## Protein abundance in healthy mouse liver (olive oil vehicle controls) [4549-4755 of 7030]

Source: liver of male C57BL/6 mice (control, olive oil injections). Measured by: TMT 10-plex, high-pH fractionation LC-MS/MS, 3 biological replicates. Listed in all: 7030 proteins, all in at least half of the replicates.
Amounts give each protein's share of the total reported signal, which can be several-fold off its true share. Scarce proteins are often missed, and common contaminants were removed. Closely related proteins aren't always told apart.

- Xrcc1 – DNA repair protein XRCC1 [Q60596]  32 ppm
- Tubb1 – Tubulin beta-1 chain [A2AQ07]  32 ppm
- Ddhd2 – Triacylglycerol hydrolase DDHD2 [Q80Y98]  32 ppm
- Kif3a – Kinesin-like protein KIF3A [P28741]  32 ppm
- Serf2 – Small EDRK-rich factor 2 [P84102]  32 ppm
- Plscr2 – Phospholipid scramblase 2 [Q9DCW2]  32 ppm
- Gnl3l – Guanine nucleotide-binding protein-like 3-like protein [Q6PGG6]  32 ppm
- Commd9 – COMM domain-containing protein 9 [Q8K2Q0]  32 ppm
- Fuca1 – Tissue alpha-L-fucosidase [Q99LJ1]  31 ppm
- Angptl3 – Angiopoietin-related protein 3 [Q9R182]  31 ppm
- Fras1 – Extracellular matrix organizing protein FRAS1 [Q80T14]  31 ppm
- Trex1 – Three-prime repair exonuclease 1 [Q91XB0]  31 ppm
- Zfp91 – E3 ubiquitin-protein ligase ZFP91 [Q62511]  31 ppm
- Arsg – Arylsulfatase G [Q3TYD4]  31 ppm
- Oxld1 – Oxidoreductase-like domain-containing protein 1 [Q9CR10]  31 ppm
- Ube2g1 – Ubiquitin-conjugating enzyme E2 G1 [P62254]  31 ppm
- Tom1 – Target of Myb1 membrane trafficking protein [O88746]  31 ppm
- Dpf2 – Zinc finger protein ubi-d4 [Q61103]  31 ppm
- Mtco1 – Cytochrome c oxidase subunit 1 [P00397]  31 ppm
- Fbxo9 – F-box only protein 9 [Q8BK06]  31 ppm
- Selenof – Selenoprotein F [Q9ERR7]  31 ppm
- Rab3ip – Rab-3A-interacting protein [Q68EF0]  31 ppm
- Proz – Vitamin K-dependent protein Z [Q9CQW3]  31 ppm
- Rrp15 – RRP15-like protein [Q9CYX7]  31 ppm
- Adam17 – Disintegrin and metalloproteinase domain-containing protein 17 [Q9Z0F8]  31 ppm
- Camk1 – Calcium/calmodulin-dependent protein kinase type 1 [Q91YS8]  31 ppm
- Asap2 – Arf-GAP with SH3 domain, ANK repeat and PH domain-containing protein 2 [Q7SIG6]  31 ppm
- Itga9 – Integrin alpha-9 [B8JK39]  31 ppm
- Mmtag2 – Multiple myeloma tumor-associated protein 2 homolog [Q99LX5]  31 ppm
- Pla2r1 – Secretory phospholipase A2 receptor [Q62028]  31 ppm
- Jmjd6 – Bifunctional arginine demethylase and lysyl-hydroxylase JMJD6 [Q9ERI5]  31 ppm
- Raf1 – RAF proto-oncogene serine/threonine-protein kinase [Q99N57]  31 ppm
- Elp4 – Elongator complex protein 4 [Q9ER73]  31 ppm
- Stk38l – Serine/threonine-protein kinase 38-like [Q7TSE6]  31 ppm
- Mrpl18 – Large ribosomal subunit protein uL18m [Q9CQL5]  31 ppm
- Rcc1l – RCC1-like G exchanging factor-like protein [Q9CYF5]  31 ppm
- Sqstm1 – Sequestosome-1 [Q64337]  31 ppm
- Ripor1 – Rho family-interacting cell polarization regulator 1 [Q68FE6]  31 ppm
- Trappc4 – Trafficking protein particle complex subunit 4 [Q9ES56]  31 ppm
- Apoc3 – Apolipoprotein C-III [P33622]  31 ppm
- Chd6 – Chromodomain-helicase-DNA-binding protein 6 [A3KFM7]  31 ppm
- Paxx – Protein PAXX [Q8K0Y7]  31 ppm
- Atp2c1 – Calcium-transporting ATPase type 2C member 1 [Q80XR2]  31 ppm
- Cdk12 – Cyclin-dependent kinase 12 [Q14AX6]  31 ppm
- Ints9 – Integrator complex subunit 9 [Q8K114]  31 ppm
- Sirpa – Tyrosine-protein phosphatase non-receptor type substrate 1 [P97797]  31 ppm
- Bak1 – Bcl-2 homologous antagonist/killer [O08734]  31 ppm
- Mst1 – Hepatocyte growth factor-like protein [P26928]  31 ppm
- Nfrkb – Nuclear factor related to kappa-B-binding protein [Q6PIJ4]  31 ppm
- Pak4 – Serine/threonine-protein kinase PAK 4 [Q8BTW9]  31 ppm
- Rnf2 – E3 ubiquitin-protein ligase RING2 [Q9CQJ4]  31 ppm
- Clock – Circadian locomoter output cycles protein kaput [O08785]  31 ppm
- Ndufa5 – NADH dehydrogenase [ubiquinone] 1 alpha subcomplex subunit 5 [Q9CPP6]  31 ppm
- Dhx32 – Putative pre-mRNA-splicing factor ATP-dependent RNA helicase DHX32 [Q8BZS9]  31 ppm
- Aaas – Aladin [P58742]  31 ppm
- Arhgap45 – Rho GTPase-activating protein 45 [Q3TBD2]  31 ppm
- Tgfbr1 – TGF-beta receptor type-1 [Q64729]  31 ppm
- Lrat – Lecithin retinol acyltransferase [Q9JI60]  31 ppm
- Atp6v0a2 – V-type proton ATPase 116 kDa subunit a 2 [P15920]  31 ppm
- Rbm7 – RNA-binding protein 7 [Q9CQT2]  31 ppm
- Scyl3 – Protein-associating with the carboxyl-terminal domain of ezrin [Q9DBQ7]  31 ppm
- Znf706 – Zinc finger protein 706 [Q9D115]  31 ppm
- Mpo – Myeloperoxidase [P11247]  31 ppm
- Cdk9 – Cyclin-dependent kinase 9 [Q99J95]  31 ppm
- Pacs1 – Phosphofurin acidic cluster sorting protein 1 [Q8K212]  31 ppm
- Atp13a3 – Polyamine-transporting ATPase 13A3 [Q5XF89]  31 ppm
- Tspan9 – Tetraspanin-9 [Q8BJU2]  31 ppm
- Anapc4 – Anaphase-promoting complex subunit 4 [Q91W96]  31 ppm
- Cldn1 – Claudin-1 [O88551]  30 ppm
- Lyz2/Lyz1 – Lysozyme C-2 [P08905]  30 ppm
- Pid1 – PTB-containing, cubilin and LRP1-interacting protein [Q3UBG2]  30 ppm
- Alms1 – Centrosome-associated protein ALMS1 [Q8K4E0]  30 ppm
- Wdr44 – WD repeat-containing protein 44 [Q6NVE8]  30 ppm
- Carnmt1 – Carnosine N-methyltransferase [Q80UY1]  30 ppm
- Psat1 – Phosphoserine aminotransferase [Q99K85]  30 ppm
- Scap – Sterol regulatory element-binding protein cleavage-activating protein [Q6GQT6]  30 ppm
- Tmem147 – BOS complex subunit TMEM147 [Q9CQG6]  30 ppm
- Rarres2 – Retinoic acid receptor responder protein 2 [Q9DD06]  30 ppm
- F11r – Junctional adhesion molecule A [O88792]  30 ppm
- Tma7 – Translation machinery-associated protein 7 [Q8K003]  30 ppm
- Snx30 – Sorting nexin-30 [Q8CE50]  30 ppm
- Nip7 – 60S ribosome subunit biogenesis protein NIP7 homolog [Q9CXK8]  30 ppm
- Gtpbp8 – GTP-binding protein 8 [Q9CY28]  30 ppm
- Trpc4ap – Short transient receptor potential channel 4-associated protein [Q9JLV2]  30 ppm
- Spen – Msx2-interacting protein [Q62504]  30 ppm
- Znf740 – Zinc finger protein 740 [Q6NZQ6]  30 ppm
- Tigar – Fructose-2,6-bisphosphatase TIGAR [Q8BZA9]  30 ppm
- Fnbp4 – Formin-binding protein 4 [Q6ZQ03]  30 ppm
- Mrps33 – Small ribosomal subunit protein mS33 [Q9D2R8]  30 ppm
- Mtmr6 – Phosphatidylinositol-3,5-bisphosphate 3-phosphatase MTMR6 [Q8VE11]  30 ppm
- C1d – Nuclear nucleic acid-binding protein C1D [O35473]  30 ppm
- Dnajb2 – DnaJ homolog subfamily B member 2 [Q9QYI5]  30 ppm
- Eef1akmt1 – EEF1A lysine methyltransferase 1 [Q9CY45]  30 ppm
- Creb1 – Cyclic AMP-responsive element-binding protein 1 [Q01147]  30 ppm
- Gjb1 – Gap junction beta-1 protein [P28230]  30 ppm
- Ppie – Peptidyl-prolyl cis-trans isomerase E [Q9QZH3]  30 ppm
- D8Ertd738e – Leydig cell tumor 10 kDa protein homolog [Q8R1F0]  30 ppm
- Elovl1 – Very long chain fatty acid elongase 1 [Q9JLJ5]  30 ppm
- Smco4 – Single-pass membrane and coiled-coil domain-containing protein 4 [Q9JIS3]  30 ppm
- Pdpk1 – 3-phosphoinositide-dependent protein kinase 1 [Q9Z2A0]  30 ppm
- Cox7a2l – Cytochrome c oxidase subunit 7A2-like, mitochondrial [Q61387]  30 ppm
- Ubr7 – Putative E3 ubiquitin-protein ligase UBR7 [Q8BU04]  30 ppm
- Foxa2 – Hepatocyte nuclear factor 3-beta [P35583]  30 ppm
- Slc44a2 – Choline transporter-like protein 2 [Q8BY89]  30 ppm
- Tppp – Tubulin polymerization-promoting protein [Q7TQD2]  30 ppm
- Recql5 – ATP-dependent DNA helicase Q5 [Q8VID5]  30 ppm
- Wdr37 – WD repeat-containing protein 37 [Q8CBE3]  30 ppm
- Dennd6a – Protein DENND6A [Q8BH65]  30 ppm
- Ap3s1 – AP-3 complex subunit sigma-1 [Q9DCR2]  30 ppm
- Thoc6 – THO complex subunit 6 homolog [Q5U4D9]  30 ppm
- Ap5z1 – AP-5 complex subunit zeta-1 [Q3U829]  30 ppm
- Vnn1 – Pantetheinase [Q9Z0K8]  30 ppm
- Homer3 – Homer protein homolog 3 [Q99JP6]  30 ppm
- Rab23 – Ras-related protein Rab-23 [P35288]  30 ppm
- Ubac2 – Ubiquitin-associated domain-containing protein 2 [Q8R1K1]  30 ppm
- Accs – 1-aminocyclopropane-1-carboxylate synthase-like protein 1 [A2AIG8]  30 ppm
- Mpeg1 – Macrophage-expressed gene 1 protein [A1L314]  30 ppm
- P10404 – MLV-related proviral Env polyprotein  30 ppm
- Myo7a – Unconventional myosin-VIIa [P97479]  30 ppm
- Fam169b – Protein FAM169B [Q8CHT6]  30 ppm
- Specc1l – Cytospin-A [Q2KN98]  30 ppm
- Tprg1l – Tumor protein p63-regulated gene 1-like protein [Q9DBS2]  30 ppm
- Txndc11 – Thioredoxin domain-containing protein 11 [Q8K2W3]  30 ppm
- Kalrn – Kalirin [A2CG49]  30 ppm
- Mlkl – Mixed lineage kinase domain-like protein [Q9D2Y4]  30 ppm
- Ikbip – Inhibitor of nuclear factor kappa-B kinase-interacting protein [Q9DBZ1]  30 ppm
- Rfc5 – Replication factor C subunit 5 [Q9D0F6]  30 ppm
- Brat1 – Integrator complex assembly factor BRAT1 [Q8C3R1]  30 ppm
- Arfrp1 – ADP-ribosylation factor-related protein 1 [Q8BXL7]  30 ppm
- Exosc4 – Exosome complex component RRP41 [Q921I9]  30 ppm
- Tgfbrap1 – Transforming growth factor-beta receptor-associated protein 1 [Q3UR70]  30 ppm
- Adar – Double-stranded RNA-specific adenosine deaminase [Q99MU3]  30 ppm
- Morc3 – MORC family CW-type zinc finger protein 3 [F7BJB9]  30 ppm
- Rnf126 – E3 ubiquitin-protein ligase RNF126 [Q91YL2]  30 ppm
- Bax – Apoptosis regulator BAX [Q07813]  30 ppm
- Polr2l – DNA-directed RNA polymerases I, II, and III subunit RPABC5 [P62876]  30 ppm
- Ern1 – Serine/threonine-protein kinase/endoribonuclease IRE1 [Q9EQY0]  29 ppm
- Pla2g12a – Group XIIA secretory phospholipase A2 [Q9EPR2]  29 ppm
- Paip2 – Polyadenylate-binding protein-interacting protein 2 [Q9D6V8]  29 ppm
- Srek1 – Splicing regulatory glutamine/lysine-rich protein 1 [Q8BZX4]  29 ppm
- Mfsd1 – Lysosomal dipeptide transporter MFSD1 [Q9DC37]  29 ppm
- Rsrc1 – Serine/Arginine-related protein 53 [Q9DBU6]  29 ppm
- Fyttd1 – UAP56-interacting factor [Q91Z49]  29 ppm
- Acyp2 – Acylphosphatase-2 [P56375]  29 ppm
- Mapkap1 – Target of rapamycin complex 2 subunit MAPKAP1 [Q8BKH7]  29 ppm
- Carmil1 – F-actin-uncapping protein LRRC16A [Q6EDY6]  29 ppm
- Slc7a6os – Probable RNA polymerase II nuclear localization protein SLC7A6OS [Q7TPE5]  29 ppm
- Txndc9 – Thioredoxin domain-containing protein 9 [Q9CQ79]  29 ppm
- Rbm33 – RNA-binding protein 33 [Q9CXK9]  29 ppm
- Zmiz1 – Zinc finger MIZ domain-containing protein 1 [Q6P1E1]  29 ppm
- Tspan31 – Tetraspanin-31 [Q9CQ88]  29 ppm
- Lsp1 – Lymphocyte-specific protein 1 [P19973]  29 ppm
- Hdac3 – Histone deacetylase 3 [O88895]  29 ppm
- Prkca – Protein kinase C alpha type [P20444]  29 ppm
- Timm17b – Mitochondrial import inner membrane translocase subunit Tim17-B [Q9Z0V7]  29 ppm
- Fuom – Fucose mutarotase [Q8R2K1]  29 ppm
- Cwc15 – Spliceosome-associated protein CWC15 homolog [Q9JHS9]  29 ppm
- Sdhc – Succinate dehydrogenase cytochrome b560 subunit, mitochondrial [Q9CZB0]  29 ppm
- Fgd6 – FYVE, RhoGEF and PH domain-containing protein 6 [Q69ZL1]  29 ppm
- Prpf39 – Pre-mRNA-processing factor 39 [Q8K2Z2]  29 ppm
- Nbn – Nibrin [Q9R207]  29 ppm
- Myl3 – Myosin light chain 3 [P09542]  29 ppm
- Nup35 – Nucleoporin NUP35 [Q8R4R6]  29 ppm
- Tlr3 – Toll-like receptor 3 [Q99MB1]  29 ppm
- Myoz1 – Myozenin-1 [Q9JK37]  29 ppm
- P01673 – Ig kappa chain V-III region PC 2485/PC 4039  29 ppm
- Mief1 – Mitochondrial dynamics protein MID51 [Q8BGV8]  29 ppm
- Focad – Focadhesin [A2AKG8]  29 ppm
- Pex16 – Peroxisomal membrane protein PEX16 [Q91XC9]  29 ppm
- Sdhaf3 – Succinate dehydrogenase assembly factor 3, mitochondrial [Q8BQU3]  29 ppm
- Mcam – Cell surface glycoprotein MUC18 [Q8R2Y2]  29 ppm
- Git1 – ARF GTPase-activating protein GIT1 [Q68FF6]  29 ppm
- Apaf1 – Apoptotic protease-activating factor 1 [O88879]  29 ppm
- Clptm1l – Lipid scramblase CLPTM1L [Q8BXA5]  29 ppm
- Klhl25 – Kelch-like protein 25 [Q8R2P1]  29 ppm
- Ptprk – Receptor-type tyrosine-protein phosphatase kappa [P35822]  29 ppm
- Abt1 – Activator of basal transcription 1 [Q9QYL7]  29 ppm
- Pi4kb – Phosphatidylinositol 4-kinase beta [Q8BKC8]  29 ppm
- Usp3 – Ubiquitin carboxyl-terminal hydrolase 3 [Q91W36]  29 ppm
- Strn4 – Striatin-4 [P58404]  29 ppm
- Mrpl43 – Large ribosomal subunit protein mL43 [Q99N89]  29 ppm
- Emg1 – Ribosomal RNA small subunit methyltransferase NEP1 [O35130]  29 ppm
- Tspan15 – Tetraspanin-15 [F7BWT7]  29 ppm
- Mff – Mitochondrial fission factor [Q6PCP5]  29 ppm
- Cpne2 – Copine-2 [P59108]  29 ppm
- Polr2i – DNA-directed RNA polymerase II subunit RPB9 [P60898]  29 ppm
- Lamtor2 – Ragulator complex protein LAMTOR2 [Q9JHS3]  29 ppm
- Timm22 – Mitochondrial import inner membrane translocase subunit Tim22 [Q9CQ85]  29 ppm
- Rspry1 – RING finger and SPRY domain-containing protein 1 [Q8BVR6]  29 ppm
- Pdcd2 – Programmed cell death protein 2 [P46718]  29 ppm
- Serpina3m – Serine protease inhibitor A3M [Q03734]  29 ppm
- Ube2j2 – Ubiquitin-conjugating enzyme E2 J2 [Q6P073]  29 ppm
- Prph – Peripherin [P15331]  29 ppm
- Fam25a – Protein FAM25A [Q8CF02]  29 ppm
- Ranbp9 – Ran-binding protein 9 [P69566]  29 ppm
- Mtmr9 – Myotubularin-related protein 9 [Q9Z2D0]  29 ppm
- Pex2 – Peroxisome biogenesis factor 2 [P55098]  28 ppm
- Atf7ip – Activating transcription factor 7-interacting protein 1 [Q7TT18]  28 ppm
- Nudt14 – Uridine diphosphate glucose pyrophosphatase NUDT14 [Q9D142]  28 ppm
- Homer2 – Homer protein homolog 2 [Q9QWW1]  28 ppm
- Ralgapa1 – Ral GTPase-activating protein subunit alpha-1 [Q6GYP7]  28 ppm
- Smim12 – Small integral membrane protein 12 [Q78RX3]  28 ppm
- Cnrip1 – CB1 cannabinoid receptor-interacting protein 1 [Q5M8N0]  28 ppm
- Antxr2 – Anthrax toxin receptor 2 [Q6DFX2]  28 ppm
- Pgm5 – Phosphoglucomutase-like protein 5 [Q8BZF8]  28 ppm
- Serinc1 – Serine incorporator 1 [Q9QZI8]  28 ppm
- Frmpd1 – FERM and PDZ domain-containing protein 1 [A2AKB4]  28 ppm